# Tricalbin-3 (orf19.10521) in Candida albicans

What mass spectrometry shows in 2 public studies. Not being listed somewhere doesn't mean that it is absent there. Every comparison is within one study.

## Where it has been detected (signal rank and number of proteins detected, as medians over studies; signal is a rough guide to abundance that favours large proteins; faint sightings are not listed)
  cultured cells — #880 of 3300 (1 study)
  bone marrow-derived macrophages (Mus musculus with Candida albicans) — #1500 of 9300 (1 study)

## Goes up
  Lee medium vs YNB minimal medium, in Candida albicans SC5314 cells: 2.5-fold (n=4)
  Spider medium vs YNB minimal medium, in Candida albicans SC5314 cells: 2.4-fold (n=4)